# atpI – V-type ATP synthase subunit I in Methanococcus maripaludis

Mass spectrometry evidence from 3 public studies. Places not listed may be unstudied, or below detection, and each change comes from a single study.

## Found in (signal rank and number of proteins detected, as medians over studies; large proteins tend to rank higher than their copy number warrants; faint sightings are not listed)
cultured cells: #60 of 730 (3 studies, 38 to 140)
cultured cells (Methanococcus maripaludis with Desulfovibrio vulgaris): #970 of 3000 (1 study)

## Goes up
HR2 coculture sample 300 vs ancestral coculture — syntrophic coculture of Methanococcus maripaludis and Desulfovibrio vulgaris — 2.7x (n=5)
HR2 coculture sample 1000 vs ancestral coculture — syntrophic coculture of Methanococcus maripaludis and Desulfovibrio vulgaris — 2.3x (n=5)